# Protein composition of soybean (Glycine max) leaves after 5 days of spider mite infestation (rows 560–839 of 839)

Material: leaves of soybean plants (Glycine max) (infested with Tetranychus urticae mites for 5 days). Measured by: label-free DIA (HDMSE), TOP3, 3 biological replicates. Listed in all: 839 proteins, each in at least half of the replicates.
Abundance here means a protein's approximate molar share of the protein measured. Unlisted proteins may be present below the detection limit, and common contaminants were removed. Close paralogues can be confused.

LOC100798544 (Inorganic diphosphatase): 0.029%; GLYMA_12G161000 (Gp_dh_C domain-containing protein): 0.029%; LOC100809809 (3-oxoacyl-[acyl-carrier-protein] reductase): 0.029%; LOC100788687 (Protein disulfide-isomerase): 0.029%; LOC100305976 (phosphoglycolate phosphatase): 0.029%; GLYMA_11G122700 (Uncharacterized protein): 0.029%; LOC100813273 (40S ribosomal protein S3a): 0.029%; GLYMA_07G040100 (Subtilisin-like protease SBT1.4): 0.029%; LOC100809120 (3-deoxy-8-phosphooctulonate synthase): 0.029%; GLYMA_08G124900 (PDZ domain-containing protein): 0.028%; LOC100813501 (Obg-like ATPase 1): 0.028%; RCA03 (ATPase_AAA_core domain-containing protein): 0.028%; GLYMA_02G289400 (Lipocln_cytosolic_FA-bd_dom domain-containing protein): 0.028%; GLYMA_03G123100 (PsbP domain-containing protein): 0.028%; LOC100796140 (Outer envelope pore protein 16, chloroplastic): 0.028%; LOC100500096 (Glutaredoxin-dependent peroxiredoxin): 0.028%.
Q948P6 (Ferritin-3, chloroplastic): 0.028%; GLYMA_03G242900 (Superoxide dismutase): 0.028%; LOC100788017 (UDP-arabinopyranose mutase): 0.028%; GF14D (14-3-3-like protein D): 0.027%; GLYMA_11G105900 (CSD domain-containing protein): 0.027%; LOC100800550 (AAA domain-containing protein): 0.027%; GF14C (14-3-3-like protein C): 0.027%; GLYMA_08G097300 ((S)-2-hydroxy-acid oxidase): 0.027%; GLYMA_03G222100 (Uncharacterized protein): 0.027%; GLYMA_04G247700 (Delta-aminolevulinic acid dehydratase): 0.027%; GLYMA_17G061300 (Glucose-6-phosphate 1-epimerase): 0.027%; LOC100805016 (Uncharacterized protein): 0.027%; LOC100786735 (RNA helicase): 0.027%; LOC100800451 (Lipoxygenase): 0.027%; LOC100814810 (Fe2OG dioxygenase domain-containing protein): 0.026%; GLYMA_17G256100 (3-isopropylmalate dehydratase): 0.026%.
LOC106794127 (V-type proton ATPase subunit E): 0.026%; LOC100499738 (Proteasome subunit beta): 0.026%; LOC100779947 (5-methyltetrahydropteroyltriglutamate--homocysteine S-methyltransferase): 0.026%; LOC100807864 (Pyruvate kinase): 0.026%; GLYMA_08G189400 (Lipoxygenase): 0.026%; LOC100779837 (PAP_fibrillin domain-containing protein): 0.026%; LOC100785369 (Rubredoxin-like domain-containing protein): 0.026%; PIP2-3 (Uncharacterized protein): 0.026%; LOC100802919 (Uncharacterized protein): 0.026%; LOC100306707 (UBC core domain-containing protein): 0.026%; GLYMA_04G195100 (EF1_GNE domain-containing protein): 0.026%; LOC100780029 (ATP-dependent Clp protease proteolytic subunit): 0.026%; LOC100811326 (Isocitrate dehydrogenase): 0.026%; GLYMA_18G157300 (40S ribosomal protein S8): 0.026%; GLYMA_16G082100 (Aldo-keto reductase 1): 0.025%; LOC100801361 (Aminotran_1_2 domain-containing protein): 0.025%.
LOC100778498 (Proteasome subunit beta): 0.025%; LOC100788486 (AAA domain-containing protein): 0.024%; TUFB1 (Elongation factor Tu, chloroplastic): 0.024%; GLYMA_17G254200 (Thioredoxin domain-containing protein): 0.024%; LOC100801564 (Malic enzyme): 0.024%; LOC100788630 (Peptidase A1 domain-containing protein): 0.024%; GLYMA_05G207100 (Glutathione peroxidase): 0.024%; GLYMA_13G183200 (Tyrosinase_Cu-bd domain-containing protein): 0.024%; LOC100783078 (Isopentenyl-diphosphate Delta-isomerase): 0.023%; TUBB2 (Tubulin beta-2 chain): 0.023%; HSP70 (Heat shock 70 kDa protein): 0.023%; HSP90A2 (HATPase_c domain-containing protein): 0.023%; LOC100792523 (NAD(P)-bd_dom domain-containing protein): 0.023%; LOC100802667 (60S ribosomal protein L32-1): 0.023%; LOC100306258 (Inorganic diphosphatase): 0.023%; GSTF5 (Glutathione transferase): 0.023%.
GLYMA_15G008800 (Embryo-specific protein 3): 0.023%; CYN (Cyanate hydratase): 0.023%; LOC100816075 (Transaldolase): 0.023%; GLYMA_07G214700 (caffeoyl-CoA O-methyltransferase): 0.023%; GLYMA_14G035700 (Peptidyl-prolyl cis-trans isomerase): 0.023%; LOC100776541 (5-methyltetrahydropteroyltriglutamate--homocysteine S-methyltransferase): 0.022%; GLYMA_08G219200 (DUF1995 domain-containing protein): 0.022%; LOC100813414 (Uncharacterized protein): 0.022%; LOC100785447 (PsbP domain-containing protein): 0.022%; LOC100804739 (Leucine rich repeat protein): 0.022%; GLYMA_U025400 (Epimerase domain-containing protein): 0.022%; LOC100499632 (Eukaryotic translation initiation factor 5A): 0.022%; LOC100812934 (RRM domain-containing protein): 0.022%; LOC100786814 (S-formylglutathione hydrolase): 0.022%; SIR (Sulfite reductase [ferredoxin], chloroplastic): 0.022%; LOC100790090 (RNA helicase): 0.022%.
LOC100798132 (Photosystem I assembly factor PSA3, chloroplastic): 0.022%; LOC100796207 (LRRNT_2 domain-containing protein): 0.022%; LOX1.3 (Seed linoleate 9S-lipoxygenase-3): 0.022%; GLYMA_04G105900 (Lipoxygenase domain-containing protein): 0.021%; GLYMA_19G102700 (Germin-like protein): 0.021%; GLYMA_19G098800 (Aldo_ket_red domain-containing protein): 0.021%; LOC100782001 (Succinate--CoA ligase): 0.021%; CYP14 (Peptidyl-prolyl cis-trans isomerase): 0.021%; LOC100500478 (Nucleoside diphosphate kinase): 0.021%; LOC100794313 (Formate dehydrogenase, mitochondrial): 0.021%; FTRC (Ferredoxin-thioredoxin reductase catalytic chain, chloroplastic): 0.021%; CAB2 (Chlorophyll a-b binding protein 2, chloroplastic): 0.021%; GIP1 (Probable aspartic proteinase GIP1): 0.021%; LOC100781246 (Pectin acetylesterase): 0.021%; GLYMA_16G153900 (Superoxide dismutase): 0.021%; GLYMA_15G177800 (Cysteine proteinase): 0.021%.
LOC100306699 (60S ribosomal protein L23): 0.021%; LOC100802847 (Glyoxylate/succinic semialdehyde reductase 1): 0.021%; GLYMA_09G010000 (Fumarylacetoacetase): 0.021%; LOC100815867 (PAP_fibrillin domain-containing protein): 0.02%; LOC100793551 (Proteasome subunit beta): 0.02%; LOC100788366 (non-specific serine/threonine protein kinase): 0.02%; GLYMA_06G275700 (Aspartate aminotransferase): 0.02%; LOC100806292 (RRM domain-containing protein): 0.02%; GLYMA_16G098100 (CYTOSOL_AP domain-containing protein): 0.02%; GLYMA_02G160500 (HMA domain-containing protein): 0.02%; GLYMA_04G105500 (Lipoxygenase domain-containing protein): 0.02%; LOC100782688 (Aconitase_C domain-containing protein): 0.02%; LOC100788618 (Peptidase A1 domain-containing protein): 0.02%; LOC100779764 (Ribos_L4_asso_C domain-containing protein): 0.02%; GLYMA_17G124500 (Tr-type G domain-containing protein): 0.02%; LOC100527652 (Cytochrome b-c1 complex subunit 7): 0.02%.
LOC100499625 (Aconitate hydratase): 0.02%; GLYMA_10G067500 (Pyr_redox_2 domain-containing protein): 0.019%; LOC100805519 (40S ribosomal protein S3a): 0.019%; GLYMA_09G038200 (small monomeric GTPase): 0.019%; GLYMA_02G303000 (Fructose-bisphosphate aldolase): 0.019%; LOC100306026 (Uncharacterized protein): 0.019%; LOC100790356 (Heat shock 70 kDa protein): 0.019%; LOC100809646 (Phosphopyruvate hydratase): 0.019%; LOC100782924 (Glyceraldehyde-3-phosphate dehydrogenase): 0.019%; LOC100790187 (Glucose-1-phosphate adenylyltransferase): 0.019%; LOC100788953 (Thiamine thiazole synthase, chloroplastic): 0.019%; LOC100796543 (RRM domain-containing protein): 0.019%; GLYMA_19G177200 (glutathione transferase): 0.019%; LOC100817948 (RNA helicase): 0.019%; CAS (Rhodanese domain-containing protein): 0.019%; LOC100784845 (1-deoxy-D-xylulose-5-phosphate reductoisomerase): 0.018%.
LOC100794604 (Chlorophyll a-b binding protein, chloroplastic): 0.018%; GLYMA_08G154300 (PsbP domain-containing protein): 0.018%; Le4 (Lectin): 0.018%; LOC100801208 (Uncharacterized protein): 0.018%; LOC100795673 (Glycine cleavage system P protein): 0.018%; GLYMA_12G021100 (Hydroxymethylbilane synthase): 0.018%; GLYMA_12G064000 (Uncharacterized protein): 0.018%; LOC100527191 (CBS domain-containing protein): 0.018%; LOC100781465 (Iso_dh domain-containing protein): 0.017%; GLYMA_09G139200 (Remorin N-terminal domain-containing protein): 0.017%; LOC100778286 (Uncharacterized protein): 0.017%; GLYMA_07G049000 (CAAD domain-containing protein): 0.017%; LOC100809668 (PKS_ER domain-containing protein): 0.017%; GLYMA_02G120900 (UDP-arabinopyranose mutase): 0.017%; LOC100811955 (Aconitate hydratase): 0.017%; LOC100499665 (40S ribosomal protein S14): 0.017%.
LOC100499779 (Embryo-specific protein ATS3B): 0.016%; LOC100815007 (Lipase_3 domain-containing protein): 0.016%; AIR12 (AIR12): 0.016%; LOC100801521 (Thylakoid lumenal 17.4 kDa protein, chloroplastic): 0.016%; LOC100787167 (Glutamate decarboxylase): 0.016%; TUBB (Tubulin beta chain): 0.016%; LOC100818830 (ATP:AMP phosphotransferase): 0.016%; GLYMA_14G023600 (Uncharacterized protein): 0.016%; GLYMA_11G100800 (Photosystem II stability/assembly factor): 0.015%; GLYMA_16G082600 (Lipoxygenase): 0.015%; LOC100777627 (EF1_GNE domain-containing protein): 0.015%; LOC100804815 (Carboxypeptidase): 0.015%; SGF14O (14_3_3 domain-containing protein): 0.015%; LOC547631 (Cysteine synthase): 0.015%; GLYMA_15G169100 (Xyloglucan endotransglucosylase/hydrolase): 0.015%; LOC100791503 (Cysteine proteinase): 0.015%.
LOC100804126 (Peroxidase): 0.015%; GLYMA_17G091000 (Aldedh domain-containing protein): 0.015%; SAC3 (Actin-3): 0.014%; LOC100776327 (Aspartic proteinase): 0.014%; GLYMA_04G221300 (Superoxide dismutase): 0.014%; GLYMA_11G021700 (S10_plectin domain-containing protein): 0.014%; LOC100817195 (CN hydrolase domain-containing protein): 0.014%; GLYMA_15G088000 (Heat shock 70 kDa protein): 0.014%; LOC100806471 (RuBisCO large subunit-binding protein subunit alpha, chloroplastic): 0.013%; GmSGT3 (Soyasaponin III rhamnosyltransferase): 0.013%; LOC100787662 (Uncharacterized protein): 0.013%; LOC100812790 (Fumarylacetoacetase): 0.013%; LOC100792657 (Aldo_ket_red domain-containing protein): 0.013%; LOC100816053 (Glycosyltransferase): 0.013%; LOC100778506 (Aconitate hydratase): 0.013%; LOC100815943 (D-fructose-1,6-bisphosphate 1-phosphohydrolase): 0.013%.
LOC100780001 (PAP_fibrillin domain-containing protein): 0.013%; GLYMA_11G124800 (Membrane-associated 30 kDa protein, chloroplastic): 0.012%; LOC100781742 (PspA/IM30 family protein): 0.012%; LOC106796332 (Peroxidase): 0.012%; CAM-2 (Calmodulin-2): 0.012%; GLYMA_19G242300 (Cysteine synthase): 0.012%; DHAR2 (Glutathione transferase): 0.012%; GLYMA_17G039100 (S-adenosylmethionine synthase): 0.012%; LOC100788988 (Pept_C1 domain-containing protein): 0.012%; LOC100306679 (PAP_fibrillin domain-containing protein): 0.012%; LOC100795228 (Clp R domain-containing protein): 0.011%; Q948P5 (Ferritin-4, chloroplastic): 0.011%; LOC100799250 (DLH domain-containing protein): 0.011%; LOC100805720 (Transmembrane protein): 0.011%; CDC48 (Cell division cycle protein 48 homolog): 0.011%; LOC100784112 (Malic enzyme): 0.011%.
GLYMA_03G098900 (PKS_ER domain-containing protein): 0.011%; LOC100815181 (Uncharacterized protein): 0.011%; GLYMA_13G216600 (Uncharacterized protein): 0.011%; LOC100791036 (Bet_v_1 domain-containing protein): 0.011%; GLYMA_14G085800 (Cysteine proteinase): 0.011%; LOC100785544 (Uncharacterized protein): 0.011%; LOC102670317 (Aldo_ket_red domain-containing protein): 0.011%; GLYMA_13G109700 (Oxidored_FMN domain-containing protein): 0.011%; LOC547993 (Aspartic proteinase): 0.011%; LOC100819937 (Peroxidase): 0.01%; LOC100791274 (PKS_ER domain-containing protein): 0.01%; LOC100815475 (NAD(P)-binding domain-containing protein): 0.01%; GLYMA_14G173500 (Lipoxygenase domain-containing protein): 0.01%; GLYMA_08G115800 (14_3_3 domain-containing protein): 0.01%; GLYMA_07G014600 (Acid phosphatase): 0.01%; LOC100802449 (Uncharacterized protein): 0.0099%.
LOC100794095 (Glyceraldehyde-3-phosphate dehydrogenase): 0.0099%; LOC100527532 (Fructose-bisphosphate aldolase): 0.0098%; LOC100796475 (Glutamate decarboxylase): 0.0094%; GLYMA_07G050300 (Aspergillus nuclease S(1)): 0.0094%; GLYMA_01G197700 (Malate dehydrogenase): 0.0093%; CYP24 (Peptidyl-prolyl cis-trans isomerase): 0.0093%; GLYMA_02G241100 (UTP--glucose-1-phosphate uridylyltransferase): 0.0092%; LOC100814557 (Lipocln_cytosolic_FA-bd_dom domain-containing protein): 0.0089%; LOC100817263 (Dirigent protein): 0.0088%; LOC547523 (Ferric leghemoglobin reductase-2): 0.0088%; LOC100500055 (Rhodanese domain-containing protein): 0.0088%; GLYMA_01G054000 (Eukaryotic translation initiation factor 5A): 0.0084%; LOC100500578 (NADH:ubiquinone oxidoreductase intermediate-associated protein 30 domain-containing protein): 0.0083%; LOC100806498 (Epimerase domain-containing protein): 0.0083%; LOC100801791 (Aldo_ket_red domain-containing protein): 0.0082%; LOC100794248 (S-adenosylmethionine synthase): 0.0081%.
GLYMA_13G275800 (Phytocyanin domain-containing protein): 0.008%; LOC100799703 (Aldo_ket_red domain-containing protein): 0.0077%; GLYMA_11G095100 ((1->3)-beta-glucan endohydrolase): 0.0077%; LOC100783508 (Cell division cycle protein 48 homolog): 0.0076%; GSTL2 (GST N-terminal domain-containing protein): 0.0075%; GLYMA_16G218500 (Glutamate decarboxylase): 0.0074%; LOC100805334 (Uncharacterized protein): 0.0072%; LOC100808412 (Carboxypeptidase): 0.0072%; LOC100775292 ((1->3)-beta-glucan endohydrolase): 0.0071%; LOC100810468 (3-isopropylmalate dehydrogenase): 0.0071%; GLYMA_11G030100 (EF-hand domain-containing protein): 0.007%; LOC100799162 (Peroxidase): 0.0069%; LOC100797738 (eIF-5a domain-containing protein): 0.0069%; LOC100799747 (Pyruvate kinase): 0.0066%; LOC100815070 (Fructose-bisphosphate aldolase): 0.0065%; LOC100780673 (Uncharacterized protein): 0.0064%.
LOC100778809 (S-adenosylmethionine synthase): 0.0062%; GLYI-7 (Glyoxalase I): 0.0062%; LOC100805465 (ATPase_AAA_core domain-containing protein): 0.006%; GLYMA_13G253800 (Peptide-methionine (R)-S-oxide reductase): 0.0059%; LOC100811247 (caffeoyl-CoA O-methyltransferase): 0.0058%; LOX1.1 (Seed linoleate 13S-lipoxygenase-1): 0.0057%; LOC100805220 (Thylakoid lumenal protein TL20.3, chloroplastic): 0.0057%; GLYMA_09G031800 (Small ribosomal subunit protein bS1c): 0.0057%; GLYMA_15G136800 (Small ribosomal subunit protein bS1c): 0.0057%; SGF14n (14_3_3 domain-containing protein): 0.0057%; LOC100816880 (Lipoxygenase): 0.0055%; LOC100810498 (Glyco_transf_20 domain-containing protein): 0.0052%; LOC100818219 (Malic enzyme): 0.0052%; LOC100302722 (Germin-like protein): 0.0051%; LOC100306451 (AAI domain-containing protein): 0.0051%; GLYMA_07G006700 (Lipoxygenase): 0.005%.
GLYMA_15G105600 (Glutaredoxin-dependent peroxiredoxin): 0.0049%; GLYMA_19G047000 (Ribulose bisphosphate carboxylase small subunit): 0.0043%; LOC100500019 (4-hydroxy-4-methyl-2-oxoglutarate aldolase): 0.0042%; LOC100499729 (Photosystem I reaction center subunit N, chloroplastic): 0.0042%; LOC100782977 ((S)-2-hydroxy-acid oxidase): 0.0039%; GLYMA_02G008700 (Methionine adenosyltransferase): 0.0038%; SFERH-2 (Ferritin): 0.0036%; GLYMA_03G050100 (Ferritin): 0.0036%; GLYMA_14G049500 (Fe2OG dioxygenase domain-containing protein): 0.0035%; GLYMA_18G290600 (Uncharacterized protein): 0.0035%; GLYMA_07G208700 (CCG-binding protein 1): 0.0033%; LOC100788844 (Beta-fructofuranosidase): 0.0032%; LOC100814891 (Clp R domain-containing protein): 0.003%; LOC100792493 (ATP phosphoribosyltransferase): 0.0028%; GLYMA_12G178800 (Superoxide dismutase): 0.0025%; LOC100780531 (Tubulin alpha chain): 0.0024%.
LOC100810088 (Aconitate hydratase): 0.0021%; GLYMA_17G226900 (Glycine dehydrogenase (aminomethyl-transferring)): 0.002%; LOC100812952 (Serine hydroxymethyltransferase): 0.0019%; LOC100816213 (Serine hydroxymethyltransferase): 0.0016%; LOC102667962 (Elongation factor Tu): 0.0015%; LOC100800992 (Photosystem I reaction center subunit II, chloroplastic): 0.0012%; GLYMA_16G150200 (Gp_dh_N domain-containing protein): 0.0011%; GLYMA_05G141300 ((S)-2-hydroxy-acid oxidase): 0.0006%.